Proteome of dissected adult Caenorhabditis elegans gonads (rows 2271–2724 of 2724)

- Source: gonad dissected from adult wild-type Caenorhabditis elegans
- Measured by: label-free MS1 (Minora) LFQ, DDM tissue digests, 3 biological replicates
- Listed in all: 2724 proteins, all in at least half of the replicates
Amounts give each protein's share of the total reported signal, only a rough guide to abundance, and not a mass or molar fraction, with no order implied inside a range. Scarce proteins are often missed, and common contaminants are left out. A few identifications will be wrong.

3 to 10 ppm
- acds-10 (ACaD (ACAD, acyl-CoA Dehydrogenase) Sequence homolog)
- acl-14 (PlsC domain-containing protein)
- acox-1.5 (Probable acyl-coenzyme A oxidase acox-1.5)
- adr-2 (Double-stranded RNA-specific adenosine deaminase adr-2)
- air-1 (Aurora kinase)
- algn-2 (Alpha-1,3/1,6-mannosyltransferase ALG2)
- alh-7 (Aldedh domain-containing protein)
- aman-1 (Alpha-mannosidase)
- arp-11 (Actin-Related Proteins)
- asfl-1 (Probable histone chaperone asf-1-like protein)
- atg-3 (Ubiquitin-like-conjugating enzyme ATG3)
- atg-4.1 (Cysteine protease atg-4.1)
- B0261.7 (Zf-tcix domain-containing protein)
- bca-2 (Carbonic anhydrase)
- BE0003N10.1 (polyribonucleotide nucleotidyltransferase)
- bra-2 (MYND-type domain-containing protein)
- bub-1 (Mitotic checkpoint serine/threonine-protein kinase bub-1)
- bud-31 (Protein BUD31 homolog)
- C05C10.7 (Uncharacterized protein)
- C08B11.9 (Uncharacterized protein C08B11.9)
- C08B6.8 (Probable oligoribonuclease)
- C08F8.2 (ATP-dependent RNA helicase SUV3 homolog, mitochondrial)
- C09G9.1 (Rhomboid domain-containing protein)
- C10C5.3 (N-acyl-aliphatic-L-amino acid amidohydrolase)
- C10G11.6 (Verprolin-like)
- C11D2.4 (Queuosine salvage protein)
- C14B1.9 (CPG4 domain-containing protein)
- C16C8.16 (Ubiquitin-like domain-containing protein)
- C18B2.4 (GRAM domain-containing protein)
- C25A1.20 (Proteasome assembly chaperone 3)
- C25H3.7 (GST_C_6 domain-containing protein)
- C27F2.10 (PCI domain-containing protein 2 homolog)
- C30H6.9 (Altered inheritance of mitochondria protein 36, mitochondrial)
- C35D10.1 (ER membrane protein complex subunit 7 homolog)
- C35D10.5 (Ubiquinol-cytochrome c chaperone domain-containing protein)
- C47B2.9 (S4 domain-containing protein)
- C47E8.4 (Protein FAM50 homolog)
- C50D2.9 (PKS_AT domain-containing protein)
- C50F2.4 (DUF281 domain-containing protein)
- C56C10.9 (45 kDa calcium-binding protein)
- ccdc-55 (Nuclear speckle splicing regulatory protein 1 homolog)
- cdk-12 (Cyclin-dependent kinase 12)
- cdr-4 (CaDmium Responsive)
- ced-4 (Cell death protein 4)
- CELE_D1054.3 (SGS domain-containing protein)
- CELE_D2030.2 (ATP-dependent Clp protease ATP-binding subunit clpX-like, mitochondrial)
- CELE_D2030.7 (C2H2-type domain-containing protein)
- CELE_F02E9.1 (Vacuolar ATPase assembly protein VMA22)
- CELE_F07F6.8 (Apolipoprotein L3-like)
- CELE_F10E7.6 (Uncharacterized protein)
- CELE_F21C10.9 (N-acetyltransferase domain-containing protein)
- CELE_F32D8.4 (PIH1 domain-containing protein)
- CELE_F33D11.10 (RNA helicase)
- CELE_F39B2.3 (PKS_ER domain-containing protein)
- CELE_F40F8.5 (Filaggrin-like)
- CELE_F42C5.9 (PH domain-containing protein)
- CELE_F49C12.7 (CHK domain-containing protein)
- CELE_F52C12.2 (18S rRNA aminocarboxypropyltransferase)
- CELE_F56A11.5 (MOSC domain-containing protein)
- CELE_F57C2.5 (Adipocyte plasma membrane-associated protein)
- CELE_F59A3.12 (MIF4G domain-containing protein)
- CELE_F59E12.1 (Bromo domain-containing protein)
- CELE_H05L14.2 (RING-type domain-containing protein)
- CELE_H20J04.4 (RNA helicase)
- CELE_K02B12.7 (Arf-GAP domain-containing protein)
- CELE_K07A12.1 (Nulp1-pending protein)
- CELE_K11D12.7 (BPTI/Kunitz inhibitor domain-containing protein)
- CELE_M01F1.8 (VWFD domain-containing protein)
- CELE_M01G5.1 (Casc1_N domain-containing protein)
- CELE_M04B2.4 (DAO domain-containing protein)
- CELE_M05D6.5 (HIG1 domain-containing protein)
- CELE_M106.3 (Prostaglandin reductase 2)
- CELE_M106.7 (DNA-directed RNA polymerase III subunit RPC9)
- CELE_M116.5 (Calponin homology domain-containing protein)
- CELE_M57.2 (Geranylgeranyl transferase type-2 subunit alpha)
- CELE_R04F11.3 (DNA polymerase delta subunit 3)
- CELE_R07E4.3 (Cytochrome b-c1 complex subunit 8)
- CELE_R10H10.3 (CUB domain-containing protein)
- CELE_R144.11 (DUF5683 domain-containing protein)
- CELE_R186.8 (39S ribosomal protein L33, mitochondrial)
- CELE_R31.2 (ANK_REP_REGION domain-containing protein)
- CELE_R74.8 (RING-type domain-containing protein)
- CELE_T01C3.2 (Transcription and mRNA export factor ENY2)
- CELE_T03D8.6 (Gamma-glutamyltranspeptidase 1)
- CELE_T05B9.1 (Nuclear receptor domain-containing protein)
- CELE_T07D3.9 (HotDog ACOT-type domain-containing protein)
- CELE_T13H5.8 (Cleft lip and palate transmembrane protein 1-like protein)
- CELE_T14B4.1 (SpoU_methylase domain-containing protein)
- CELE_T20G5.9 (Partner of Y14 and mago)
- CELE_T24A6.20 (Acetyltransf_18 domain-containing protein)
- CELE_T26A8.4 (C3H1-type domain-containing protein)
- CELE_W09G3.7 (Williams-Beuren syndrome chromosomal region 16 protein)
- CELE_Y105E8A.25 (DH domain-containing protein)
- CELE_Y10G11A.1 (5'-nucleotidase)
- CELE_Y110A2AR.1 (Receptor expression-enhancing protein)
- CELE_Y110A7A.15 (Similarity)
- CELE_Y119D3B.12 (LUC7 related splicing factor homolog)
- CELE_Y17G7B.3 (Lactamase_B domain-containing protein)
- CELE_Y25C1A.13 (Delta(3,5)-Delta(2,4)-dienoyl-CoA isomerase, mitochondrial)
- CELE_Y37E11AM.3 (3-dehydrosphinganine reductase)
- CELE_Y37E11B.5 (tRNA-dihydrouridine(47) synthase)
- CELE_Y48A5A.3 (Ubiquinol-cytochrome-c reductase complex assembly factor 2)
- CELE_Y48A6C.4 (Ipi1_N domain-containing protein)
- CELE_Y48C3A.14 (DNA topoisomerase)
- CELE_Y48E1C.4 (SnoaL-like domain-containing protein)
- CELE_Y51H4A.15 (Pre-rRNA-processing protein TSR2 homolog)
- CELE_Y53F4B.14 (Protein PET100 homolog, mitochondrial)
- CELE_Y54E2A.4 (SEC63 domain-containing protein)
- CELE_Y55F3AR.2 (Thioredoxin domain-containing protein)
- CELE_Y57A10A.31 (RING-type domain-containing protein)
- CELE_Y62E10A.24 (Ribonuclease P protein subunit p20)
- CELE_Y69E1A.5 (Phosphatidylethanolamine-binding protein)
- CELE_Y71H2AM.20 (Serine/threonine-protein phosphatase 2A activator)
- CELE_Y71H2B.2 (Phosphorylated adapter RNA export protein)
- CELE_Y77E11A.7 (Dynein heavy chain 1, axonemal)
- CELE_Y82E9BR.16 (MFS domain-containing protein)
- CELE_ZK1127.13 (Phage tail protein)
- CELE_ZK546.2 (Leucine-rich repeat-containing protein 57)
- CELE_ZK822.2 (DUF148 domain-containing protein)
- CELE_ZK858.7 (tRNA (adenine(58)-N(1))-methyltransferase non-catalytic subunit TRM6)
- ckc-1 (Choline Kinase C)
- clec-209 (C-type lectin domain-containing protein)
- clec-50 (C-type LECtin)
- clec-91 (C-type lectin domain-containing protein 91)
- clk-1 (NADPH-dependent 3-demethoxyubiquinone 3-hydroxylase, mitochondrial)
- cmtr-1 (Cap-specific mRNA (nucleoside-2'-O-)-methyltransferase 1)
- coa-7 (Cytochrome c oxidase assembly factor 7 homolog)
- cox-15 (Cytochrome OXidase assembly protein)
- cox-16 (Cytochrome c oxidase assembly protein COX16 homolog, mitochondrial)
- cox-18 (Cytochrome OXidase assembly protein)
- cpsf-1 (Probable cleavage and polyadenylation specificity factor subunit 1)
- cpsf-2 (Probable cleavage and polyadenylation specificity factor subunit 2)
- ctg-1 (Protein ctg-1)
- cul-4 (Cullin-4)
- cus-2 (RRM domain-containing protein)
- cyl-1 (Cyclin L homolog cyl-1)
- cyn-16 (PPIase cyclophilin-type domain-containing protein)
- cyn-4 (Peptidyl-prolyl cis-trans isomerase 4)
- daf-25 (Dauer abnormal formation protein 25)
- dcaf-1 (DDB1- and CUL4-associated factor homolog 1)
- dcn-1 (Defective in cullin neddylation protein 1)
- ddo-3 (D-aspartate oxidase 3)
- decr-1.1 (Uncharacterized oxidoreductase F53C11.3)
- dhs-9 (DeHydrogenases, Short chain)
- dnj-22 (J domain-containing protein)
- dpm-1 (Dolichol-phosphate mannosyltransferase subunit 1)
- dxbp-1 (Kin17_mid domain-containing protein)
- eak-7 (TLDc domain-containing protein)
- edc-4 (FHA domain-containing protein)
- ehs-1 (EHS-1)
- eif-2Bgamma (Translation initiation factor eIF2B subunit gamma)
- elpc-1 (Elongator complex protein 1)
- emb-30 (Abnormal embryogenesis protein 30)
- ensa-1 (ENdoSulfine Alpha)
- ent-2 (Equilibrative Nucleoside Transporter)
- enu-3.2 (ENhancer of Uncoordination)
- epn-1 (ENTH domain-containing protein)
- exl-1 (Chloride intracellular channel exl-1)
- F09E5.8 (Pyridoxal phosphate homeostasis protein)
- F12F6.7 (Probable DNA polymerase delta small subunit)
- F14E5.2 (Golgi apparatus protein 1 homolog)
- F25B5.3 (Putative cytosolic 5'-nucleotidase 3)
- F25B5.5 (CDK5RAP1-like protein)
- F40F8.1 (UMP-CMP kinase 2)
- F44E2.9 (Uncharacterized protein F44E2.9)
- F54F2.7 (Uncharacterized protein F54F2.7)
- fbf-2 (Fem-3 mRNA-binding factor 2)
- fbxa-101 (FTH domain-containing protein)
- fcp-1 (RNA polymerase II subunit A C-terminal domain phosphatase)
- fem-2 (Protein phosphatase fem-2)
- flad-1 (Probable FAD synthase)
- fnta-1 (FarNesylTransferase, Alpha subunit)
- frg-1 (Protein FRG1 homolog)
- gcsh-1 (Glycine cleavage system H protein)
- ger-1 (GDP-L-fucose synthase)
- gldr-2 (PAP-associated domain-containing protein)
- gly-5 (Polypeptide N-acetylgalactosaminyltransferase 5)
- gna-2 (Glucosamine 6-phosphate N-acetyltransferase)
- gop-3 (SAM50-like protein gop-3)
- gpch-1 (G patch domain-containing protein 1 homolog)
- gpx-1 (Glutathione peroxidase 1)
- grd-14 (GRounDhog (Hedgehog-like family))
- gtf-2f2 (General transcription factor IIF subunit 2)
- gtf-2H4 (General transcription factor IIH subunit 4)
- gtf-2H5 (General transcription and DNA repair factor IIH subunit TFB5)
- haf-3 (HAlF transporter (PGP related))
- haly-1 (Histidine ammonia-lyase)
- hda-1 (Histone deacetylase 1)
- him-10 (Kinetochore protein Nuf2 homolog)
- hipr-1 (Huntington interacting protein related 1)
- hmgs-1 (Hydroxymethylglutaryl-CoA synthase)
- homt-1 (Alpha N-terminal protein methyltransferase 1)
- hpl-2 (Chromobox protein homolog hpl-2)
- hrpl-1 (Heterogeneous nuclear RibonucleoProtein (HnRNP) L homolog)
- hrpu-1 (B30.2/SPRY domain-containing protein)
- hxk-1 (Phosphotransferase)
- icp-1 (INCENP_ARK-bind domain-containing protein)
- idhb-1 (Probable isocitrate dehydrogenase [NAD] subunit beta, mitochondrial)
- iglr-2 (Immunoglobulin domain and leucine-rich repeat-containing protein 2)
- ile-2 (L-type lectin-like domain-containing protein)
- immt-1 (MICOS complex subunit MIC60-1)
- ints-11 (Integrator complex subunit 11)
- ints-4 (INTegrator complex Subunit homolog)
- ints-8 (INTegrator complex Subunit homolog)
- ints-9 (Beta-Casp domain-containing protein)
- K02F3.12 (Putative ATP-dependent DNA helicase Q1)
- K02F3.2 (Probable calcium-binding mitochondrial carrier K02F3.2)
- klc-2 (Kinesin light chain)
- klp-15 (Kinesin motor domain-containing protein)
- lars-2 (leucine--tRNA ligase)
- lbp-1 (Fatty acid-binding protein homolog 1)
- lgmn-1 (legumain)
- lig-1 (DNA ligase 1)
- lin-13 (Zinc finger protein lin-13)
- lin-61 (Protein lin-61)
- lipl-5 (Lipase lipl-5)
- lnkn-1 (Protein linkin)
- mboa-6 (Lysophospholipid acyltransferase 5)
- mct-5 (MFS domain-containing protein)
- mei-2 (Meiotic spindle formation protein 2)
- mel-46 (ATP-dependent RNA helicase)
- met-2 (Histone-lysine N-methyltransferase met-2)
- metl-18 (MEthylTransferase Like)
- misc-1 (Mitochondrial 2-oxoglutarate/malate carrier protein)
- mnat-1 (CDK-activating kinase assembly factor MAT1)
- mog-4 (Probable pre-mRNA-splicing factor ATP-dependent RNA helicase mog-4)
- mogs-1 (Mannosyl-oligosaccharide glucosidase)
- mpdu-1 (Mannose-P-dolichol utilization defect 1 protein homolog)
- mpk-1 (Mitogen-activated protein kinase mpk-1)
- mre-11 (Double-strand break repair protein mre-11)
- mrp-4 (Multidrug resistance-associated protein 1)
- mrpl-11 (Large ribosomal subunit protein uL11m)
- mrpl-14 (60S ribosomal protein L23)
- mrpl-20 (Mitochondrial Ribosomal Protein, Large)
- mrpl-35 (Large ribosomal subunit protein bL35m)
- mrps-2 (Mitochondrial Ribosomal Protein, Small)
- msa-1 (Microfilaria Surface-Associated protein)
- natc-2 (N-acetyltransferase domain-containing protein)
- nkat-3 (Aminotran_1_2 domain-containing protein)
- noa-1 (G domain-containing protein)
- npp-27 (C3HC-type domain-containing protein)
- nsun-4 (5-cytosine rRNA methyltransferase nsun-4)
- odr-4 (Odorant response abnormal protein 4)
- paqr-1 (Progestin and adipoQ receptor-like protein 1)
- pat-10 (Paralysed Arrest at Two-fold)
- pfs-2 (pre-mRNA 3' end processing protein pfs-2)
- pgl-2 (P granule abnormality protein 2)
- pola-1 (DNA polymerase)
- ppgn-1 (AAA domain-containing protein)
- pps-1 (Bifunctional 3'-phosphoadenosine 5'-phosphosulfate synthase pps-1)
- ppw-2 (Piwi-like protein)
- pqbp-1.1 (WW domain-containing protein)
- pqn-51 (Prion-like-(Q/N-rich)-domain-bearing protein)
- prp-38 (Pre-mRNA-splicing factor 38)
- prpf-4 (Serine/threonine-protein kinase PRP4 homolog)
- psd-1 (Phosphatidylserine decarboxylase proenzyme, mitochondrial)
- psf-2 (Probable DNA replication complex GINS protein PSF2)
- psmd-9 (Probable 26S proteasome non-ATPase regulatory subunit 9)
- puf-7 (Pumilio domain-containing protein 7)
- R151.8A (R151.8A protein)
- R74.7 (Putative tRNA (cytidine(32)/guanosine(34)-2'-O)-methyltransferase)
- rad-8 (Reticulon-4-interacting protein 1, mitochondrial)
- rap-2 (small monomeric GTPase)
- rbm-42 (RNA-binding protein 42)
- rfp-1 (E3 ubiquitin-protein ligase bre-1)
- rga-4 (Rho-GAP domain-containing protein)
- rme-8 (Endocytosis protein RME-8)
- rpc-11 (DNA-directed RNA polymerase subunit)
- rpl-11.2 (Large ribosomal subunit protein uL5B)
- rps-27A (Ubiquitin-like protein 1-ribosomal protein eS31 fusion protein)
- sars-2 (serine--tRNA ligase)
- sde-2 (Replication stress response regulator SDE2)
- sel-1 (S5 DRBM domain-containing protein)
- sel-13 (Suppressor/Enhancer of Lin-12)
- selt-1.1 (Thioredoxin reductase-like selenoprotein T homolog selt-1.1)
- set-29 (SET domain-containing protein)
- seu-1 (Protein seu-1)
- skr-4 (Skp1-related protein)
- slc-25a18.1 (SLC (SoLute Carrier) homolog)
- smrd-1 (SWI/SNF-related matrix-associated actin-dependent regulator of chromatin subfamily A containing DEAD/H box 1 homolog)
- sna-3 (NADAR domain-containing protein)
- snfc-5 (SNF chromatin remodeling Complex component)
- sptl-1 (Serine palmitoyltransferase 1)
- sqv-1 (UDP-glucuronate decarboxylase)
- sqv-6 (Xylosyltransferase sqv-6)
- ssup-72 (RNA polymerase II subunit A C-terminal domain phosphatase ssup-72)
- strl-1 (Steroidogenic acute regulatory-like protein 1)
- suf-1 (Suf domain-containing protein)
- sumv-2 (Protein sumv-2)
- sut-1 (SUppressor of Tau pathology)
- syf-2 (Pre-mRNA-splicing factor syf-2)
- symk-1 (SYMpleKin cleavage and polyadenylation factor)
- T28D9.4 (Uncharacterized protein T28D9.4)
- tag-123 (Transmembrane 9 superfamily member)
- tbc-14 (Rab-GAP TBC domain-containing protein)
- tcab-1 (Telomerase CAjal Body protein 1 homolog)
- tdo-2 (Tryptophan 2,3-dioxygenase)
- tgs-1 (Trimethylguanosine synthase)
- tmed-1 (GOLD domain-containing protein)
- trpp-3 (Trafficking protein particle complex subunit 3 homolog)
- trxr-1 (Thioredoxin reductase 1)
- tut-1 (Cytoplasmic tRNA 2-thiolation protein 1)
- twf-2 (TWinFilin actin binding protein homolog)
- tyms-1 (Thymidylate synthase)
- ubl-5 (Ubiquitin-like protein 5)
- ubxn-3 (UBX domain-containing protein 3)
- ufc-1 (Ubiquitin-fold modifier-conjugating enzyme 1)
- ufl-1 (E3 UFM1-protein ligase 1 homolog)
- ugt-62 (UDP-glucuronosyltransferase)
- ula-1 (NEDD8-activating enzyme E1 regulatory subunit)
- unc-43 (Calcium/calmodulin-dependent protein kinase type II)
- upp-1 (Uridine and thymidine phosphorylase)
- vab-10 (GAR domain-containing protein)
- vps-2 (Related to yeast Vacuolar Protein Sorting factor)
- vps-20 (Related to yeast Vacuolar Protein Sorting factor)
- vps-25 (Vacuolar protein-sorting-associated protein 25)
- vps-29 (Vacuolar protein sorting-associated protein 29)
- xpc-1 (XPC (Xeroderma Pigmentosum group C) DNA repair gene homolog)
- xpd-1 (General transcription and DNA repair factor IIH helicase subunit XPD)
- Y17G7B.18 (Probable RNA methyltransferase Y17G7B.18)
- Y39A1A.21 (ATP synthase subunit C lysine N-methyltransferase)
- Y48A5A.1 (Protein SHQ1 homolog)
- Y54E10A.11 (E3 ubiquitin-protein ligase listerin)
- Y57A10A.29 (Succinate dehydrogenase assembly factor 2, mitochondrial)
- Y62E10A.11 (Putative guanine nucleotide exchange factor MSS4 homolog)
- ZC412.3 (Uncharacterized protein ZC412.3)
- ZK1128.1 (Protein arginine methyltransferase NDUFAF7 homolog, mitochondrial)
- ZK643.5 (Uncharacterized protein ZK643.5)
- ZK856.11 (Probable RNA-binding protein EIF1AD)
- znfx-1 (NFX1-type zinc finger-containing protein 1 homolog)

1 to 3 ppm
- abts-1 (Anion exchange protein)
- agl-1 (Glycogen debranching enzyme)
- ain-2 (ALG-1 INteracting protein)
- alh-5 (Aldehyde dehydrogenase)
- ascc-1 (KH domain-containing protein)
- atg-18 (Autophagy-related protein 18)
- B0361.3 (Uncharacterized protein B0361.3)
- brap-2 (BRCA1-associated protein homolog 2)
- C01B4.6 (Aldose 1-epimerase)
- C05C8.1 (ATP synthase subunit s, mitochondrial)
- C08F8.3 (Uncharacterized protein)
- C17C3.1 (Acyl-coenzyme A thioesterase 8)
- C39D10.8 (DUF4440 domain-containing protein)
- cdc-48.3 (ATPase family protein 2 homolog)
- CELE_F01F1.15 (DUF3456 domain-containing protein)
- CELE_F02E8.4 (Non-specific serine/threonine protein kinase)
- CELE_F12F6.1 (BEN domain-containing protein)
- CELE_F20D6.11 (Rieske domain-containing protein)
- CELE_F23D12.11 (GLOBIN domain-containing protein)
- CELE_F35H10.6 (Spindle and kinetochore-associated protein 2)
- CELE_F42F12.4 (Acireductone dioxygenase)
- CELE_K03B8.6 (Uncharacterized protein)
- CELE_M05D6.2 (T-complex protein 11-like protein 1)
- CELE_R04D3.2 (Uncharacterized protein)
- CELE_T05A12.3 (Protein SPT2 homolog)
- CELE_T09B4.8 (Alanine--glyoxylate aminotransferase 2, mitochondrial)
- CELE_T11G6.5 (SET domain-containing protein)
- CELE_T19B4.5 (Uncharacterized protein)
- CELE_T26A5.8 (CBFD_NFYB_HMF domain-containing protein)
- CELE_T27A3.7 (Phorbol-ester/DAG-type domain-containing protein)
- CELE_W02H5.8 (Triokinase/FMN cyclase)
- CELE_Y47H9C.8 (NACHT_N domain-containing protein)
- CELE_Y54G11A.7 (Tetratricopeptide repeat protein 38)
- CELE_Y56A3A.7 (Homeobox protein cut-like)
- CELE_Y57G11C.9 (RRM domain-containing protein)
- CELE_Y71H2AM.1 (Probable tRNA N6-adenosine threonylcarbamoyltransferase)
- CELE_ZC477.3 (Coiled-coil domain-containing protein 51)
- CELE_ZK185.3 (Glycine N-acyltransferase-like protein)
- CELE_ZK742.3 (Oxidored_FMN domain-containing protein)
- chn-1 (Hsp70-interacting protein)
- cir-1 (CBF1-interacting co-repressor CIR N-terminal domain-containing protein)
- cka-1 (Choline Kinase A)
- clec-65 (C-type LECtin)
- clp-7 (Calpain catalytic domain-containing protein)
- cpsf-4 (Cleavage and polyadenylation specificity factor subunit 4)
- ctf-4 (Mcl1_mid domain-containing protein)
- ddx-35 (Probable ATP-dependent RNA helicase DHX35 homolog)
- deb-1 (Vinculin)
- dhfr-1 (Putative dihydrofolate reductase)
- div-1 (DNA polymerase alpha subunit B)
- dnc-4 (Dynactin subunit 4)
- dnj-1 (DnaJ homolog subfamily B member 1)
- dnj-2 (DnaJ homolog dnj-2)
- dnj-25 (J domain-containing protein)
- dod-18 (Downstream Of DAF-16 (Regulated by DAF-16))
- dph-2 (2-(3-amino-3-carboxypropyl)histidine synthase subunit 2)
- dpy-26 (Condensin complex subunit dpy-26)
- dpy-28 (Condensin complex subunit 1)
- dsc-4 (Microsomal triglyceride transfer protein homolog)
- dscc-1 (Sister chromatid cohesion protein DCC1)
- E02H1.5 (Uncharacterized protein E02H1.5)
- ebp-1 (Microtubule End Binding Protein)
- emc-3 (ER membrane protein complex subunit 3)
- epg-3 (Ectopic P granules protein 3)
- F15A4.10 (Uncharacterized protein F15A4.10)
- F21D5.5 (Uncharacterized protein F21D5.5)
- F37A4.2 (Uncharacterized protein F37A4.2)
- fis-2 (FIS1-related protein fis-2)
- fmo-4 (Flavin-containing monooxygenase)
- gad-1 (Gastrulation defective protein 1)
- gas-1 (Probable NADH dehydrogenase [ubiquinone] iron-sulfur protein 2, mitochondrial)
- gip-1 (Gamma-tubulin complex component)
- gkow-1 (G-patch domain and KOW motifs-containing protein homolog 1)
- gln-5 (glutamine synthetase)
- gpb-1 (Guanine nucleotide-binding protein subunit beta-1)
- gpcp-2 (Putative glycerophosphocholine phosphodiesterase GPCPD1 homolog 2)
- hmt-1 (Heavy metal tolerance factor 1)
- hxk-2 (Phosphotransferase)
- jmjd-1.2 (Lysine-specific demethylase 7 homolog)
- knl-1 (Outer kinetochore KNL1 complex subunit knl-1)
- lab-2 (Long Arms of the Bivalent protein)
- luc-7L (LUC7-related splicing factor homolog)
- mdt-17 (Mediator of RNA polymerase II transcription subunit 17)
- mdt-20 (Mediator of RNA polymerase II transcription subunit 20)
- nmrk-1 (Molybdopterin synthase catalytic subunit)
- nrf-5 (Nose resistant to fluoxetine protein 5)
- parg-1 (Poly(ADP-ribose) glycohydrolase 1)
- pars-2 (proline--tRNA ligase)
- paxt-1 (Partner of xrn-2 protein 1)
- perm-3 (ER membrane protein complex subunit 4)
- pigs-1 (PhosphatidylInositol Glycan anchor biosynthesis class S)
- popl-5 (Ribonuclease P/MRP protein subunit POP5)
- ppfr-4 (Serine/threonine-protein phosphatase 4 regulatory subunit ppfr-4)
- pph-6 (Serine/threonine-protein phosphatase 6 catalytic subunit)
- prx-10 (Tryptophan--tRNA ligase, mitochondrial)
- rbm-25 (PWI domain-containing protein)
- rsd-6 (Tudor domain-containing protein)
- semo-1 (SELENBP1 ortholog with Methanethiol Oxidase activity)
- skr-17 (Skp1-related protein)
- slc-25a18.2 (SLC (SoLute Carrier) homolog)
- slmp-1 (FHA domain-containing protein)
- smi-1 (Gem-associated protein 2)
- sna-1 (Small Nuclear RNA (snRNA) Associated protein)
- swsn-2.2 (SWI/SNF chromatin-remodeling accessory subunit 2)
- tads-1 (Replication termination factor 2)
- taf-12 (Transcription initiation factor TFIID subunit 12)
- tag-131 (Neuferricin homolog)
- tag-322 (Uncharacterized protein)
- tli-1 (ToLlIp homolog)
- ttc-36 (Tetratricopeptide repeat protein 36)
- ubc-6 (UBC core domain-containing protein)
- ufd-2 (Ubiquitin conjugation factor E4 ufd-2)
- unc-18 (Acetylcholine regulator unc-18)
- unc-44 (AO66 ankyrin)
- unc-78 (Actin-interacting protein 1)
- uri-1 (URI (Unconventional prefoldin RPB5 Interactor) homolog)
- usp-48 (Ubiquitin carboxyl-terminal hydrolase usp-48)
- vars-1 (valine--tRNA ligase)
- xpo-3 (Exportin-T)
- Y39A3CL.4 (TLDc domain-containing protein)
- yars-2 (Tyrosine--tRNA ligase)
- ZK353.9 (PITH domain-containing protein ZK353.9)
- ZK632.2 (Uncharacterized protein ZK632.2)

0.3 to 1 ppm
- lab-1 (Long arms of the bivalent protein 1)